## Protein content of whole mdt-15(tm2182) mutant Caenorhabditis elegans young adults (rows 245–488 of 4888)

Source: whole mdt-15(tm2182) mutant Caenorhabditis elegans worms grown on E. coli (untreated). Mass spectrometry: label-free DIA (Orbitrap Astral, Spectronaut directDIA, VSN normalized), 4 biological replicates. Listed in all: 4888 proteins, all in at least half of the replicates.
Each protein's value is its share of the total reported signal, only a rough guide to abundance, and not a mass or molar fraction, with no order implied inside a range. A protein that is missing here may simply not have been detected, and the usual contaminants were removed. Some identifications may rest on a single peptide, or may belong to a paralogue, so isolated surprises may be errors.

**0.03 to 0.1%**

| gene name | accession | protein |
| --- | --- | --- |
| aagr-3 | Q20239 | Glucosidase II subunit alpha |
| aars-2 | O01541 | Alanine--tRNA ligase, cytoplasmic |
| aass-1 | U4PFH6 | Saccharopine dehydrogenase |
| acaa-2 | O45552 | 3-ketoacyl-CoA thiolase, mitochondrial |
| acdh-10 | Q22347 | Probable medium-chain specific acyl-CoA dehydrogenase 10, mitochondrial |
| acdh-12 | Q19057 | Very long-chain specific acyl-CoA dehydrogenase, mitochondrial |
| acdh-7 | Q22781 | Medium-chain specific acyl-CoA dehydrogenase, mitochondrial |
| acer-1 | Q18599 | Acetyl-CoA hydrolase |
| aco-1 | Q23500 | Cytoplasmic aconitate hydratase |
| acp-6 | Q9GUF2 | Histidine phosphatase family protein |
| adss-1 | P91134 | Adenylosuccinate synthetase |
| alh-12 | Q7Z1Q3 | Aldehyde dehydrogenase domain-containing protein |
| ard-1 | Q19102 | 3-hydroxyacyl-CoA dehydrogenase type-2 |
| arf-5 | G5EFK4 | ADP-ribosylation factor |
| asb-1 | Q20053 | ATP synthase F(0) complex subunit B1, mitochondrial |
| asb-2 | Q19126 | ATP synthase F(0) complex subunit B2, mitochondrial |
| asg-2 | Q18803 | Probable ATP synthase subunit g 2, mitochondrial |
| asp-4 | Q21966 | Aspartic protease 4 |
| attf-2 | O17406 | AT hook Transcription Factor family |
| bcat-1 | P54688 | Branched-chain-amino-acid aminotransferase, cytosolic |
| C06A6.4 | Q5WRS4 | N-acyl-aliphatic-L-amino acid amidohydrolase |
| C14F11.4 | B3WFT8 | AIP3 domain-containing protein |
| C16A3.5 | Q18036 | NADH dehydrogenase [ubiquinone] 1 beta subcomplex subunit 9 |
| C30G12.2 | Q09486 | DeHydrogenases, Short chain |
| C32D5.8 | Q65ZJ7 | protein-disulfide reductase |
| C35B1.5 | O45060 | Thioredoxin domain-containing protein |
| C39D10.7 | Q18529 | Chitin-binding type-2 domain-containing protein |
| cap-1 | P34685 | F-actin-capping protein subunit alpha |
| car-1 | Q9XW17 | Protein LSM14 homolog car-1 |
| cct-1 | P41988 | T-complex protein 1 subunit alpha |
| cct-3 | Q9N4J8 | T-complex protein 1 subunit gamma |
| cct-5 | P47209 | T-complex protein 1 subunit epsilon |
| cct-7 | Q9TZS5 | T-complex protein 1 subunit eta |
| cct-8 | Q9N358 | T-complex protein 1 subunit theta |
| cdc-48.1 | P54811 | Transitional endoplasmic reticulum ATPase homolog 1 |
| CELE_F23C8.5 | Q9TXI4 | Electron transfer flavoprotein subunit beta |
| CELE_F42A10.5 | Q20310 | Protein CDV3 homolog |
| CELE_F52A8.1 | Q20637 | Uncharacterized protein |
| CELE_F56F11.4 | Q8MXF1 | AAA+ ATPase domain-containing protein |
| CELE_K07E3.4 | Q21284 | formate--tetrahydrofolate ligase |
| CELE_K12C11.1 | O44995 | Xaa-Pro dipeptidase |
| CELE_R05H5.3 | Q21763 | protein-disulfide reductase |
| CELE_R102.2 | Q21888 | DUF4440 domain-containing protein |
| CELE_R144.11 | Q95QB7 | DUF5683 domain-containing protein |
| CELE_T02G5.7 | Q22101 | Acetyl-CoA C-acetyltransferase |
| CELE_T02H6.11 | Q9N5E4 | Cytochrome b-c1 complex subunit 7 |
| CELE_T14G8.3 | Q22515 | Hypoxia up-regulated protein 1 |
| CELE_W01F3.2 | O62390 | Uncharacterized protein |
| CELE_W08E12.7 | Q9N5B3 | Peptidase M24 domain-containing protein |
| CELE_Y37E3.17 | A0A486WWC6 | Dimethylglycine dehydrogenase, mitochondrial |
| CELE_Y39G8B.1 | Q9NAI5 | NADP-dependent oxidoreductase domain-containing protein |
| CELE_Y41C4A.32 | A0A1D3PDA8 | WD_REPEATS_REGION domain-containing protein |
| CELE_Y43F8B.1 | B7FAR9 | Prion-like-(Q/N-rich)-domain-bearing protein |
| CELE_Y47G6A.22 | Q8MXS8 | DeHydrogenases, Short chain |
| CELE_Y53G8AR.6 | Q9N3G0 | SAP domain-containing protein |
| CELE_ZK1055.7 | O76449 | Protein F37C4.5 |
| CELE_ZK1321.4 | G5EDL9 | PDZ domain-containing protein |
| chc-1 | P34574 | Probable clathrin heavy chain 1 |
| cisd-1 | A7LPG5 | CDGSH iron-sulfur domain-containing protein 2 homologue |
| clic-1 | P90961 | Clathrin light chain |
| clik-2 | Q09936 | Calponin-like protein clik-2 |
| clik-3 | O61848 | CaLponIn-liKe proteins |
| copz-1 | O17901 | Probable coatomer subunit zeta |
| cpi-2 | G5ECM9 | Cystatin cpi-2 |
| cpl-1 | O45734 | Cathepsin L-like |
| csr-1 | H2KZD5 | Piwi domain-containing protein |
| ctc-2 | P24894 | Cytochrome c oxidase subunit 2 |
| ctl-1 | O61235 | Catalase-2 |
| ctl-2 | Q27487 | Peroxisomal catalase 1 |
| ctsa-1.1 | P52717 | Serine carboxypeptidase ctsa-1.1 |
| cysl-1 | Q93244 | Cysteine synthase 1 |
| cysl-3 | O01592 | Cysteine synthase 3 |
| daf-22 | G5EDP2 | Non-specific lipid-transfer protein-like 2 |
| daf-41 | Q23280 | Co-chaperone protein daf-41 |
| dars-1 | Q03577 | Aspartate--tRNA ligase, cytoplasmic |
| dct-18 | O62277 | DAF-16/FOXO Controlled, germline Tumor affecting |
| decr-1.1 | Q93761 | Uncharacterized oxidoreductase F53C11.3 |
| dhs-28 | Q21481 | SCP2 domain-containing protein |
| dkc-1 | O17919 | Putative H/ACA ribonucleoprotein complex subunit 4 |
| dld-1 | O17953 | Dihydrolipoyl dehydrogenase, mitochondrial |
| dpf-5 | Q9TYX1 | acylaminoacyl-peptidase |
| ears-1 | Q23315 | glutamate--tRNA ligase |
| eat-6 | P90735 | Sodium/potassium-transporting ATPase subunit alpha |
| ech-1.2 | Q9GYT0 | Enoyl-CoA hydratase |
| eif-3.G | Q19706 | Eukaryotic translation initiation factor 3 subunit G |
| eif-3.j | Q9XWP7 | Eukaryotic translation initiation factor 3 30 kDa subunit |
| eif-4a3 | Q9BL61 | RNA helicase |
| erfa-1 | O16520 | Eukaryotic peptide chain release factor subunit 1 |
| erfa-3 | O45622 | Eukaryotic peptide chain release factor GTP-binding subunit |
| erm-1 | G5EBK3 | Moesin/ezrin/radixin homolog 1 |
| exc-15 | Q22352 | NADP-dependent oxidoreductase domain-containing protein |
| F53E2.2 | Q07750 | Actin-depolymerizing factor 1, isoforms a/b |
| fah-1 | Q94272 | Fumarylacetoacetase |
| far-6 | Q9XUB7 | Fatty-acid and retinol-binding protein 1 |
| fbp-1 | G5EBJ7 | fructose-bisphosphatase |
| fcd-2 | Q9U2H4 | FANCD2 |
| fkb-2 | Q9U2Q8 | peptidylprolyl isomerase |
| fkb-6 | O45418 | peptidylprolyl isomerase |
| garr-1 | Q9TYK1 | Probable H/ACA ribonucleoprotein complex subunit 1-like protein |
| gcsh-2 | Q20634 | Glycine cleavage system H protein |
| gdi-1 | Q2V4S2 | Rab GDP dissociation inhibitor |
| glrx-10 | Q9N456 | Glutaredoxin-1 |
| gmpr-1 | O16294 | GMP reductase |
| got-1.2 | Q22067 | Aspartate aminotransferase, cytoplasmic |
| gpb-1 | P17343 | Guanine nucleotide-binding protein subunit beta-1 |
| gpx-2 | O62327 | Glutathione peroxidase 2 |
| gst-1 | P10299 | Glutathione S-transferase P |
| gyg-1 | H2KYQ5 | Glycogenin-1 |
| hadb-1 | P34255 | Probable 3-ketoacyl-CoA thiolase |
| hars-1 | P34183 | Histidine--tRNA ligase |
| hip-1 | G5EE04 | STI1 domain-containing protein |
| his-11/his-41/his-48/… | P04255 | Histone H2B 1 |
| his-3 | P09588 | Histone H2A |
| hmg-1.1 | G5EFV4 | HMG box domain-containing protein |
| hprt-1 | Q9NF11 | Hypoxanthine phosphoribosyltransferase |
| hrpr-1 | Q9NLD1 | RRM domain-containing protein |
| hsp-12.2 | P34328 | Heat shock protein Hsp-12.2 |
| hsp-25 | Q17849 | SHSP domain-containing protein |
| icl-1 | Q10663 | Bifunctional glyoxylate cycle protein |
| ifa-1 | P90901 | Intermediate filament protein ifa-1 |
| ifa-4 | P90900 | Intermediate filament protein ifa-4 |
| iff-2 | Q20751 | Eukaryotic translation initiation factor 5A-2 |
| ilys-5 | Q19698 | lysozyme |
| imb-3 | Q9N5V3 | Importin N-terminal domain-containing protein |
| ivd-1 | G5EEH6 | Isovaleryl-CoA dehydrogenase, mitochondrial |
| kars-1 | Q22099 | Lysine--tRNA ligase |
| kat-1 | Q22100 | Acetyl-CoA acetyltransferase homolog, mitochondrial |
| ketn-1 | V6CLP5 | Kettin homolog |
| laf-1 | D0PV95 | ATP-dependent RNA helicase laf-1 |
| lbp-1 | Q20223 | Fatty acid-binding protein homolog 1 |
| lbp-7 | O02323 | Fatty acid-binding protein homolog 7 |
| lec-10 | G5EBV4 | Galectin |
| lec-4 | Q18625 | Galectin |
| lec-5 | G5EFI4 | Galectin |
| let-754 | P34346 | Adenylate kinase |
| let-767 | Q09517 | Very-long-chain 3-oxooacyl-coA reductase let-767 |
| lfi-1 | A0A5E4LWV7 | Lin-5 (Five) Interacting protein |
| lmp-1 | Q11117 | LAMP family protein lmp-1 |
| maph-1.1 | P91859 | Microtubule-associated protein homolog maph-1.1 |
| mccc-1 | O45430 | Methylcrotonoyl-CoA carboxylase subunit alpha, mitochondrial |
| mccc-2 | P34385 | Probable methylcrotonoyl-CoA carboxylase beta chain, mitochondrial |
| mlc-4 | Q09510 | Myosin regulatory light chain |
| msd-2 | G5EEJ7 | MSP domain-containing protein |
| mtm-5 | Q9TXP3 | Myotubularin-related protein 5 |
| myo-1 | P02567 | Myosin-1 |
| myo-2 | P12845 | Myosin-2 |
| nasp-2 | O17687 | Tetratricopeptide SHNi-TPR domain-containing protein |
| ndua-12 | Q9N2W7 | Probable NADH dehydrogenase [ubiquinone] 1 alpha subcomplex subunit 12 |
| ndua-2 | Q9XWG2 | NADH dehydrogenase [ubiquinone] 1 alpha subcomplex subunit 2 |
| ndua-5 | Q18359 | Probable NADH dehydrogenase [ubiquinone] 1 alpha subcomplex subunit 5 |
| ndua-7 | O02267 | NADH dehydrogenase [ubiquinone] 1 alpha subcomplex subunit 7 |
| ndub-10 | Q93831 | NADH dehydrogenase [ubiquinone] 1 beta subcomplex subunit 10 |
| nduv-2 | Q20719 | Probable NADH dehydrogenase [ubiquinone] flavoprotein 2, mitochondrial |
| nex-3 | Q27473 | Annexin |
| nmy-1 | Q20641 | Myosin-11 |
| nol-56 | Q21276 | Nucleolar protein 56 |
| nol-58 | O45012 | Nop domain-containing protein |
| nuo-2 | Q86NC2 | NADH dehydrogenase [ubiquinone] iron-sulfur protein 3, mitochondrial |
| nuo-5 | Q9N4Y8 | NADH-ubiquinone oxidoreductase 75 kDa subunit, mitochondrial |
| ostb-1 | P45971 | Dolichyl-diphosphooligosaccharide--protein glycosyltransferase 48 kDa subunit |
| paa-1 | Q09543 | Probable serine/threonine-protein phosphatase PP2A regulatory subunit |
| pab-1 | Q9U302 | Polyadenylate-binding protein |
| pab-2 | Q19579 | Polyadenylate-binding protein |
| pam-1 | Q4TT88 | Puromycin-sensitive aminopeptidase |
| pas-1 | O17586 | Proteasome subunit alpha type-6 |
| pas-3 | Q9N599 | Proteasome subunit alpha type-4 |
| pas-5 | Q95008 | Proteasome subunit alpha type-5 |
| pas-6 | O44156 | Proteasome subunit alpha type-1 |
| pas-7 | Q09583 | Proteasome subunit alpha type-3 |
| pat-12 | Q95QA6 | Protein pat-12 |
| pbs-1 | Q966I8 | Proteasome subunit beta |
| pbs-5 | Q9XUV0 | Proteasome subunit pbs-5 |
| pcca-1 | Q19842 | Propionyl-CoA carboxylase alpha chain, mitochondrial |
| pccb-1 | Q20676 | Propionyl-CoA carboxylase beta chain, mitochondrial |
| pck-1 | O44906 | phosphoenolpyruvate carboxykinase (GTP) |
| pgk-1 | P91427 | Probable phosphoglycerate kinase |
| pgl-1 | Q9TZQ3 | Guanyl-specific ribonuclease pgl-1 |
| pgm-1 | Q21742 | phosphoglucomutase (alpha-D-glucose-1,6-bisphosphate-dependent) |
| phb-2 | P50093 | Mitochondrial prohibitin complex protein 2 |
| phdh-1 | O17626 | D-3-phosphoglycerate dehydrogenase |
| plp-1 | Q94230 | Transcriptional activator plp-1 |
| pqn-22 | H2KZA3 | Zasp-like motif domain-containing protein |
| pqn-59 | O61708 | Prion-like (glutamine/asparagine-rich) domain bearing protein pqn-59 |
| prmt-1 | Q9U2X0 | Protein arginine N-methyltransferase 1 |
| prps-1 | Q6AHR3 | Ribose-phosphate pyrophosphokinase 2 |
| pyc-1 | O17732 | Pyruvate carboxylase 1 |
| pygl-1 | Q9N5U1 | Alpha-1,4 glucan phosphorylase |
| R05D3.6 | P34539 | Putative ATP synthase subunit epsilon, mitochondrial |
| R53.4 | Q22021 | Putative ATP synthase subunit f, mitochondrial |
| rab-11.1 | O01803 | Ras-related protein rab-11.1 |
| rad-23 | Q23451 | UV excision repair protein RAD23 |
| ril-1 | O17694 | RNAi-Induced Longevity |
| rmd-2 | Q8MQB5 | TPR_REGION domain-containing protein |
| rme-1 | G5ECC3 | Dynamin-type G domain-containing protein |
| rop-1 | Q27274 | RNA-binding protein RO60 |
| rpl-11.1 | Q94300 | Large ribosomal subunit protein uL5A |
| rpl-32 | Q22716 | Large ribosomal subunit protein eL32 |
| rpl-35A | P49180 | Large ribosomal subunit protein eL33 |
| rpl-38 | O17570 | Large ribosomal subunit protein eL38 |
| rps-15a | O17218 | Ribosomal Protein, Small subunit |
| rpt-1 | Q18787 | 26S proteasome regulatory subunit 7 |
| rpt-3 | P46502 | Probable 26S proteasome regulatory subunit 6B |
| rpt-5 | O76371 | 26S protease regulatory subunit 6A |
| rpt-6 | Q9XTT9 | 26S proteasome regulatory subunit 8 |
| sams-3 | P50305 | Probable S-adenosylmethionine synthase 3 |
| sars-1 | Q18678 | Probable serine--tRNA ligase, cytoplasmic |
| sca-1 | G5EEK8 | Calcium-transporting ATPase |
| sdha-1 | Q09508 | Succinate dehydrogenase [ubiquinone] flavoprotein subunit, mitochondrial |
| skr-1 | G5ECU1 | Skp1-related protein |
| smo-1 | P55853 | Small ubiquitin-related modifier |
| snr-1 | Q17348 | Small nuclear ribonucleoprotein Sm D3 |
| snu-13 | Q21568 | Small nuclear ribonucleoprotein associated homolog 13 |
| sod-2 | P31161 | Superoxide dismutase [Mn] 1, mitochondrial |
| spc-1 | Q21408 | Spectrin alpha chain |
| sqd-1 | Q4W5P0 | RRM domain-containing protein |
| srv-32 | Q22450 | G-protein coupled receptors family 1 profile domain-containing protein |
| suca-1 | P53588 | Succinate--CoA ligase [ADP-forming] subunit beta, mitochondrial |
| sucl-1 | P53596 | Succinate--CoA ligase [ADP/GDP-forming] subunit alpha, mitochondrial |
| sucl-2 | O02642 | Succinate--CoA ligase |
| T20B12.7 | P41847 | Anamorsin homolog |
| T22D1.3 | Q9GZH3 | Inosine-5'-monophosphate dehydrogenase |
| tars-1 | P52709 | Threonine--tRNA ligase, cytoplasmic |
| tba-2 | P34690 | Tubulin alpha-2 chain |
| tcc-1 | Q9GRZ9 | Ribosome-binding protein 1 |
| tppp-1 | P91127 | Tubulin polymerization-promoting protein homolog |
| ttn-1 | G4SLH0 | Titin homolog |
| ttr-15 | Q22288 | Transthyretin-like protein 15 |
| ttr-41 | Q86NH9 | Transthyretin-like family protein |
| ttr-45 | Q2EEM8 | Transthyretin-like family protein |
| ttx-7 | Q19420 | Inositol monophosphatase ttx-7 |
| uba-1 | Q27481 | E1 ubiquitin-activating enzyme |
| ubh-4 | Q09444 | Ubiquitin carboxyl-terminal hydrolase ubh-4 |
| ucr-2.1 | G5EDD1 | Peptidase_M16 domain-containing protein |
| uev-1 | O45495 | Ubiquitin-conjugating enzyme E2 variant 1 |
| ule-3 | Q18947 | Uterine Lumin Expressed/locailized |
| upb-1 | Q19437 | CN hydrolase domain-containing protein |
| vha-10 | P91303 | Probable V-type proton ATPase subunit G |
| vha-11 | Q9XXU9 | V-type proton ATPase subunit C |
| vha-15 | Q22494 | Probable V-type proton ATPase subunit H 2 |
| vha-2 | C0HLB3 | V-type proton ATPase 16 kDa proteolipid subunit c 2 |
| vha-9 | Q23680 | Probable V-type proton ATPase subunit F |
| vit-1 | P55155 | Vitellogenin-1 |
| Y48A6B.3 | Q9XXD4 | Putative H/ACA ribonucleoprotein complex subunit 2-like protein |
| ZC434.8 | Q27535 | Probable arginine kinase ZC434.8 |